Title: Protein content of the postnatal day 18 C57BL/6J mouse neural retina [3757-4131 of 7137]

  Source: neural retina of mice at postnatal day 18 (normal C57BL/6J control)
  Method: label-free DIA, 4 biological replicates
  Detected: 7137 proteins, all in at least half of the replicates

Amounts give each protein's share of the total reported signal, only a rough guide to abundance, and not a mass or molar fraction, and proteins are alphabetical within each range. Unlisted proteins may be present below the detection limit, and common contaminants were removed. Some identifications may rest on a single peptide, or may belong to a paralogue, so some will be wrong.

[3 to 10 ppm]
  Abcf3, ATP-binding cassette sub-family F member 3
  Abhd4, (Lyso)-N-acylphosphatidylethanolamine lipase
  Adam9, Disintegrin and metalloproteinase domain-containing protein 9
  Adar, Double-stranded RNA-specific adenosine deaminase
  Adi1, Acireductone dioxygenase
  Afg3l1, Mitochondrial inner membrane m-AAA protease component AFG3L1
  Ahctf1, Protein ELYS
  Aida, Axin interactor, dorsalization-associated protein
  Alg11, GDP-Man:Man(3)GlcNAc(2)-PP-Dol alpha-1,2-mannosyltransferase
  Amfr, E3 ubiquitin-protein ligase AMFR
  Anapc1, Anaphase-promoting complex subunit 1
  Ankrd13a, Ankyrin repeat domain-containing protein 13A
  Anxa4, Annexin A4
  Ap3b1, AP-3 complex subunit beta-1
  Apool, MICOS complex subunit Mic27
  App, Amyloid-beta precursor protein
  Arf2, ADP-ribosylation factor 2
  Arhgap24, Rho GTPase-activating protein 24
  Arhgap26, Rho GTPase-activating protein 26
  Arhgap5, Rho GTPase-activating protein 5
  Armcx3, Armadillo repeat-containing X-linked protein 3
  Arpin, Arpin
  Atl3, Atlastin-3
  Atp2c1, Calcium-transporting ATPase type 2C member 1
  B9d1, B9 domain-containing protein 1
  Bag2, BAG family molecular chaperone regulator 2
  Bcat2, Branched-chain-amino-acid aminotransferase, mitochondrial
  Bcr, Breakpoint cluster region protein
  Bdh2, Dehydrogenase/reductase SDR family member 6
  Begain, Brain-enriched guanylate kinase-associated protein
  Bfar, Bifunctional apoptosis regulator
  Brix1, Ribosome biogenesis protein BRX1 homolog
  C1ql3, Complement C1q-like protein 3
  Ca5b, Carbonic anhydrase 5B, mitochondrial
  Cacna2d3, Voltage-dependent calcium channel subunit alpha-2/delta-3
  Cactin, Splicing factor Cactin
  Camk4, Calcium/calmodulin-dependent protein kinase type IV
  Capn7, Calpain-7
  Carm1, Histone-arginine methyltransferase CARM1
  Casp3, Caspase-3
  Cbln2, Cerebellin-2
  Cbr4, 3-oxoacyl-[acyl-carrier-protein] reductase
  Cbx8, Chromobox protein homolog 8
  Ccdc177, Coiled-coil domain-containing protein 177
  Ccdc93, Coiled-coil domain-containing protein 93
  Ccnt2, Cyclin-T2
  Ccz1, Vacuolar fusion protein CCZ1 homolog
  Cd81, CD81 antigen
  Cdc42bpa, Serine/threonine-protein kinase MRCK alpha
  Chd1, Chromodomain-helicase-DNA-binding protein 1
  Chd2, Chromodomain-helicase-DNA-binding protein 2
  Chd7, Chromodomain-helicase-DNA-binding protein 7
  Clip1, CAP-Gly domain-containing linker protein 1
  Clstn1, Calsyntenin-1
  Clybl, Citramalyl-CoA lyase, mitochondrial
  Cnnm4, Metal transporter CNNM4
  Cnp, 2',3'-cyclic-nucleotide 3'-phosphodiesterase
  Cnpy4, Protein canopy homolog 4
  Cog5, Conserved oligomeric Golgi complex subunit 5
  Cog6, Conserved oligomeric Golgi complex subunit 6
  Col1a1, Collagen alpha-1(I) chain
  Commd4, COMM domain-containing protein 4
  Commd5, COMM domain-containing protein 5
  Cox7a2l, Cytochrome c oxidase subunit 7A2-like, mitochondrial
  Cpne2, Copine-2
  Crlf3, Cytokine receptor-like factor 3
  Csad, Cysteine sulfinic acid decarboxylase
  Cspg5, Chondroitin sulfate proteoglycan 5
  Ctps2, CTP synthase 2
  Ctu2, Cytoplasmic tRNA 2-thiolation protein 2
  Cuedc1, CUE domain-containing protein 1
  Cwc15, Spliceosome-associated protein CWC15 homolog
  Cybc1, Cytochrome b-245 chaperone 1
  Cyfip1, Cytoplasmic FMR1-interacting protein 1
  Cyp20a1, Cytochrome P450 20A1
  Dcaf11, DDB1- and CUL4-associated factor 11
  Degs1, Sphingolipid delta(4)-desaturase DES1
  Derl1, Derlin-1
  Des, Desmin
  Dgat1, Diacylglycerol O-acyltransferase 1
  Dhrs1, Dehydrogenase/reductase SDR family member 1
  Dhx32, Putative pre-mRNA-splicing factor ATP-dependent RNA helicase DHX32
  Dlgap1, Disks large-associated protein 1
  Dmac2l, ATP synthase subunit s, mitochondrial
  Dnaja4, DnaJ homolog subfamily A member 4
  Dnajb11, DnaJ homolog subfamily B member 11
  Dnajb12, DnaJ homolog subfamily B member 12
  Dnajc24, DnaJ homolog subfamily C member 24
  Dock7, Dedicator of cytokinesis protein 7
  Dpf2, Zinc finger protein ubi-d4
  Dxo, Decapping and exoribonuclease protein
  Dym, Dymeclin
  Dync2i2, Cytoplasmic dynein 2 intermediate chain 2
  Ech1, Delta(3,5)-Delta(2,4)-dienoyl-CoA isomerase, mitochondrial
  Ecsit, Evolutionarily conserved signaling intermediate in Toll pathway, mitochondrial
  Edem3, ER degradation-enhancing alpha-mannosidase-like protein 3
  Elp4, Elongator complex protein 4
  Entpd5, Ectonucleoside triphosphate diphosphohydrolase 5
  Epn2, Epsin-2
  Eps15, Epidermal growth factor receptor substrate 15
  Ercc2, General transcription and DNA repair factor IIH helicase subunit XPD
  Ergic2, Endoplasmic reticulum-Golgi intermediate compartment protein 2
  Erlin1, Erlin-1
  Esyt2, Extended synaptotagmin-2
  Exoc1, Exocyst complex component 1
  Exoc5, Exocyst complex component 5
  Exosc1, Exosome complex component CSL4
  Exosc3, Exosome complex component RRP40
  F8a1, 40-kDa huntingtin-associated protein
  Faah, Fatty-acid amide hydrolase 1
  Fads1, Acyl-CoA (8-3)-desaturase
  Fam32a, Protein FAM32A
  Fam3a, Protein FAM3A
  Fam91a1, Protein FAM91A1
  Farp2, FERM, ARHGEF and pleckstrin domain-containing protein 2
  Fat3, Protocadherin Fat 3
  Fbxl20, F-box/LRR-repeat protein 20
  Fbxo41, F-box only protein 41
  Fdx2, Ferredoxin-2, mitochondrial
  Fdxr, NADPH:adrenodoxin oxidoreductase, mitochondrial
  Fermt3, Fermitin family homolog 3
  Fkbp1a, Peptidyl-prolyl cis-trans isomerase FKBP1A
  Fkbp9, Peptidyl-prolyl cis-trans isomerase FKBP9
  Fmn1, Formin-1
  Gabrg2, Gamma-aminobutyric acid receptor subunit gamma-2
  Galnt17, Polypeptide N-acetylgalactosaminyltransferase 17
  Gdpd5, Glycerophosphodiester phosphodiesterase domain-containing protein 5
  Gemin5, Gem-associated protein 5
  Gga3, ADP-ribosylation factor-binding protein GGA3
  Git2, ARF GTPase-activating protein GIT2
  Gldc, Glycine dehydrogenase (decarboxylating), mitochondrial
  Gle1, mRNA export factor GLE1
  Gmeb1, Glucocorticoid modulatory element-binding protein 1
  Gmppb, Mannose-1-phosphate guanylyltransferase catalytic subunit beta
  Gnai1, Guanine nucleotide-binding protein G(i) subunit alpha-1
  Gne, Bifunctional UDP-N-acetylglucosamine 2-epimerase/N-acetylmannosamine kinase
  Gopc, Golgi-associated PDZ and coiled-coil motif-containing protein
  Grb10, Growth factor receptor-bound protein 10
  Gria1, Glutamate receptor 1
  Grm1, Metabotropic glutamate receptor 1
  Haghl, Hydroxyacylglutathione hydrolase-like protein
  Hap1, Huntingtin-associated protein 1
  Hat1, Histone acetyltransferase type B catalytic subunit
  Hbs1l, HBS1-like protein
  Hdac11, Histone deacetylase 11
  Hdac5, Histone deacetylase 5
  Hdac8, Histone deacetylase 8
  Heatr3, HEAT repeat-containing protein 3
  Hgh1, Protein HGH1 homolog
  Hid1, Protein HID1
  Hira, Protein HIRA
  Hmga2, High mobility group protein HMGI-C
  Hmgcs2, Hydroxymethylglutaryl-CoA synthase, mitochondrial
  Hspa14, Heat shock 70 kDa protein 14
  Iap, IgE-binding protein
  Igf1r, Insulin-like growth factor 1 receptor
  Ilk, Scaffold protein ILK
  Ints10, Integrator complex subunit 10
  Ints4, Integrator complex subunit 4
  Ints5, Integrator complex subunit 5
  Ipo11, Importin-11
  Iqcb1, IQ calmodulin-binding motif-containing protein 1
  Irf2bpl, Probable E3 ubiquitin-protein ligase IRF2BPL
  Isca1, Iron-sulfur cluster assembly 1 homolog, mitochondrial
  Itga6, Integrin alpha-6
  Itm2c, Integral membrane protein 2C
  Jmjd7, Bifunctional peptidase and (3S)-lysyl hydroxylase Jmjd7
  Jpt1, Jupiter microtubule associated homolog 1
  Kcnc1, Voltage-gated potassium channel KCNC1
  Kcnd2, A-type voltage-gated potassium channel KCND2
  Kcnj10, ATP-sensitive inward rectifier potassium channel 10
  Kdm2a, Lysine-specific demethylase 2A
  Keap1, Kelch-like ECH-associated protein 1
  Kif1b, Kinesin-like protein KIF1B
  Kin, DNA/RNA-binding protein KIN17
  Lactb2, Endoribonuclease LACTB2
  Lamp5, Lysosome-associated membrane glycoprotein 5
  Ldb1, LIM domain-binding protein 1
  Leng8, Leukocyte receptor cluster member 8 homolog
  Lhfpl2, LHFPL tetraspan subfamily member 2 protein
  Lims1, LIM and senescent cell antigen-like-containing domain protein 1
  Lnpk, Endoplasmic reticulum junction formation protein lunapark
  Lrit2, Leucine-rich repeat, immunoglobulin-like domain and transmembrane domain-containing protein 2
  Macrod1, ADP-ribose glycohydrolase MACROD1
  Man2b1, Lysosomal alpha-mannosidase
  Manf, Mesencephalic astrocyte-derived neurotrophic factor
  Map4k4, Mitogen-activated protein kinase kinase kinase kinase 4
  Mast1, Microtubule-associated serine/threonine-protein kinase 1
  Mboat7, Membrane-bound acylglycerophosphatidylinositol O-acyltransferase MBOAT7
  Mcat, Malonyl-CoA-acyl carrier protein transacylase, mitochondrial
  Mccc2, Methylcrotonoyl-CoA carboxylase beta chain, mitochondrial
  Mcm3, DNA replication licensing factor MCM3
  Mea1, Male-enhanced antigen 1
  Med16, Mediator of RNA polymerase II transcription subunit 16
  Megf9, Multiple epidermal growth factor-like domains protein 9
  Mfsd10, Major facilitator superfamily domain-containing protein 10
  Miga2, Mitoguardin 2
  Mindy1, Ubiquitin carboxyl-terminal hydrolase MINDY-1
  Mocs3, Adenylyltransferase and sulfurtransferase MOCS3
  Mri1, Methylthioribose-1-phosphate isomerase
  Mrpl14, Large ribosomal subunit protein uL14m
  Mrpl18, Large ribosomal subunit protein uL18m
  Mrpl38, Large ribosomal subunit protein mL38
  Mrpl41, Large ribosomal subunit protein mL41
  Mrpl45, Large ribosomal subunit protein mL45
  Mrpl47, Large ribosomal subunit protein uL29m
  Mrpl55, Large ribosomal subunit protein mL55
  Mrps30, Large ribosomal subunit protein mL65
  Mrps35, Small ribosomal subunit protein mS35
  Mrps7, Small ribosomal subunit protein uS7m
  Mrto4, mRNA turnover protein 4 homolog
  Msh3, DNA mismatch repair protein Msh3
  Msl1, Male-specific lethal 1 homolog
  Mydgf, Myeloid-derived growth factor
  Myo7a, Unconventional myosin-VIIa
  Mzt2, Mitotic-spindle organizing protein 2
  Naa50, N-alpha-acetyltransferase 50
  Nckipsd, NCK-interacting protein with SH3 domain
  Ncor2, Nuclear receptor corepressor 2
  Nebl, LIM zinc-binding domain-containing Nebulette
  Nelfe, Negative elongation factor E
  Nfic, Nuclear factor 1 C-type
  Nfya, Nuclear transcription factor Y subunit alpha
  Nipbl, Nipped-B-like protein
  Nop9, Nucleolar protein 9
  Nqo1, NAD(P)H dehydrogenase [quinone] 1
  Nrxn1, Neurexin-1
  Nrxn2, Neurexin-2
  Nsdhl, Sterol-4-alpha-carboxylate 3-dehydrogenase, decarboxylating
  Nudt5, ADP-sugar pyrophosphatase
  Numb, Protein numb homolog
  Ogfr, Opioid growth factor receptor
  Olfm1, Noelin
  Ostf1, Osteoclast-stimulating factor 1
  P33monox, Putative monooxygenase p33MONOX
  P4ha1, Prolyl 4-hydroxylase subunit alpha-1
  P4htm, Transmembrane prolyl 4-hydroxylase
  Pak1ip1, p21-activated protein kinase-interacting protein 1
  Parva, Alpha-parvin
  Pax6, Paired box protein Pax-6
  Pcbp4, Poly(rC)-binding protein 4
  Pdcd11, Protein RRP5 homolog
  Pdcl3, Phosducin-like protein 3
  Pde1c, Dual specificity calcium/calmodulin-dependent 3',5'-cyclic nucleotide phosphodiesterase 1C
  Pde6h, Retinal cone rhodopsin-sensitive cGMP 3',5'-cyclic phosphodiesterase subunit gamma
  Pde8b, High affinity cAMP-specific and IBMX-insensitive 3',5'-cyclic phosphodiesterase 8B
  Pex5, Peroxisomal targeting signal 1 receptor
  Pgs1, CDP-diacylglycerol--glycerol-3-phosphate 3-phosphatidyltransferase, mitochondrial
  Phlpp2, PH domain leucine-rich repeat-containing protein phosphatase 2
  Pigb, GPI alpha-1,2-mannosyltransferase 3
  Pik3ca, Phosphatidylinositol 4,5-bisphosphate 3-kinase catalytic subunit alpha isoform
  Pik3r1, Phosphatidylinositol 3-kinase regulatory subunit alpha
  Plcl1, Inactive phospholipase C-like protein 1
  Plcxd3, PI-PLC X domain-containing protein 3
  Plekha6, Pleckstrin homology domain-containing family A member 6
  Plin3, Perilipin-3
  Poldip2, Polymerase delta-interacting protein 2
  Polr1f, DNA-directed RNA polymerase I subunit RPA43
  Polr2g, DNA-directed RNA polymerase II subunit RPB7
  Ppfibp1, Liprin-beta-1
  Ppip5k1, Inositol hexakisphosphate and diphosphoinositol-pentakisphosphate kinase 1
  Ppm1d, Protein phosphatase 1D
  Ppp1r14a, Protein phosphatase 1 regulatory subunit 14A
  Ppt2, Lysosomal thioesterase PPT2
  Prickle2, Prickle-like protein 2
  Prkd1, Serine/threonine-protein kinase D1
  Prmt6, Protein arginine N-methyltransferase 6
  Prpf39, Pre-mRNA-processing factor 39
  Prpf40b, Pre-mRNA-processing factor 40 homolog B
  Ptcd3, Small ribosomal subunit protein mS39
  Ptp4a3, Protein tyrosine phosphatase type IVA 3
  Ptpn1, Tyrosine-protein phosphatase non-receptor type 1
  Ptpn6, Tyrosine-protein phosphatase non-receptor type 6
  Pxk, PX domain-containing protein kinase-like protein
  Q8R092, Protein C1orf43 homolog
  Rab11fip2, Rab11 family-interacting protein 2
  Rab3b, Ras-related protein Rab-3B
  Radil, Ras-associating and dilute domain-containing protein
  Ralbp1, RalA-binding protein 1
  Ranbp1, Ran-specific GTPase-activating protein
  Rap1gap2, Rap1 GTPase-activating protein 2
  Rasa3, Ras GTPase-activating protein 3
  Rb1cc1, RB1-inducible coiled-coil protein 1
  Rbm15b, Putative RNA-binding protein 15B
  Rbm28, RNA-binding protein 28
  Rbpj, Recombining binding protein suppressor of hairless
  Rce1, CAAX prenyl protease 2
  Rdh13, Retinol dehydrogenase 13
  Rdh5, Retinol dehydrogenase 5
  Reln, Reelin
  Rfc2, Replication factor C subunit 2
  Rfc4, Replication factor C subunit 4
  Rfx1, MHC class II regulatory factor RFX1
  Ric8a, Chaperone Ric-8A
  Rps6kb1, Ribosomal protein S6 kinase beta-1
  Rtf2, Replication termination factor 2
  Rusf1, RUS family member 1
  Ryr2, Ryanodine receptor 2
  Sap30bp, SAP30-binding protein
  Sbno1, Protein strawberry notch homolog 1
  Scyl2, SCY1-like protein 2
  Selenoo, Protein adenylyltransferase SelO, mitochondrial
  Serpina1b, Alpha-1-antitrypsin 1-2
  Sestd1, SEC14 domain and spectrin repeat-containing protein 1
  Sh2b1, SH2B adapter protein 1
  Sh3pxd2b, SH3 and PX domain-containing protein 2B
  Shprh, E3 ubiquitin-protein ligase SHPRH
  Shroom2, Protein Shroom2
  Sil1, Nucleotide exchange factor SIL1
  Sin3b, Paired amphipathic helix protein Sin3b
  Sirt5, NAD-dependent protein deacylase sirtuin-5, mitochondrial
  Slc25a51, Mitochondrial nicotinamide adenine dinucleotide transporter SLC25A51
  Slc39a10, Zinc transporter ZIP10
  Slx4ip, Protein SLX4IP
  Smad2, Mothers against decapentaplegic homolog 2
  Snx17, Sorting nexin-17
  Sorcs1, VPS10 domain-containing receptor SorCS1
  Sorl1, Sortilin-related receptor
  Spen, Msx2-interacting protein
  Srek1, Splicing regulatory glutamine/lysine-rich protein 1
  Ssbp2, Single-stranded DNA-binding protein 2
  Stat3, Signal transducer and activator of transcription 3
  Stk38l, Serine/threonine-protein kinase 38-like
  Stn1, CST complex subunit STN1
  Sts, Steryl-sulfatase
  Stxbp6, Syntaxin-binding protein 6
  Sult4a1, Sulfotransferase 4A1
  Sun1, SUN domain-containing protein 1
  Supt4h1a, Transcription elongation factor SPT4-A
  Sv2c, Synaptic vesicle glycoprotein 2C
  Synrg, Synergin gamma
  Tcp11l2, T-complex protein 11-like protein 2
  Tenm2, Teneurin-2
  Tigd2, Tigger transposable element-derived protein 2
  Timm29, Mitochondrial import inner membrane translocase subunit Tim29
  Timm8b, Mitochondrial import inner membrane translocase subunit Tim8 B
  Timmdc1, Complex I assembly factor TIMMDC1, mitochondrial
  Tmem160, Transmembrane protein 160
  Tmem209, Transmembrane protein 209
  Tmem231, Transmembrane protein 231
  Tmem87a, Transmembrane protein 87A
  Tnik, Traf2 and NCK-interacting protein kinase
  Trappc2, Trafficking protein particle complex subunit 2
  Ttc1, Tetratricopeptide repeat protein 1
  Tubgcp3, Gamma-tubulin complex component 3
  Ubac2, Ubiquitin-associated domain-containing protein 2
  Ube3c, Ubiquitin-protein ligase E3C
  Ubn2, Ubinuclein-2
  Ufsp1, Ufm1-specific protease 1
  Use1, Vesicle transport protein USE1
  Usp25, Ubiquitin carboxyl-terminal hydrolase 25
  Vasp, Vasodilator-stimulated phosphoprotein
  Vezt, Vezatin
  Vit, Vitrin
  Vldlr, Very low-density lipoprotein receptor
  Vps33b, Vacuolar protein sorting-associated protein 33B
  Wasf1, Actin-binding protein WASF1
  Wbp4, WW domain-binding protein 4
  Wdfy3, WD repeat and FYVE domain-containing protein 3
  Wdr12, Ribosome biogenesis protein WDR12
  Wdr41, WD repeat-containing protein 41
  Wdr45b, WD repeat domain phosphoinositide-interacting protein 3
  Wdr70, WD repeat-containing protein 70
  Wdtc1, WD and tetratricopeptide repeats protein 1
  Wiz, Protein Wiz
  Yeats2, YEATS domain-containing protein 2
  Ythdf2, YTH domain-containing family protein 2
  Zbtb7a, Zinc finger and BTB domain-containing protein 7A
  Zbtb8os, Protein archease
  Zc2hc1a, Zinc finger C2HC domain-containing protein 1A
  Zmym4, Zinc finger MYM-type protein 4
  Znf24, Zinc finger protein 24
  Znf830, Zinc finger protein 830
  Zranb2, Zinc finger Ran-binding domain-containing protein 2
  Zyg11b, Protein zyg-11 homolog B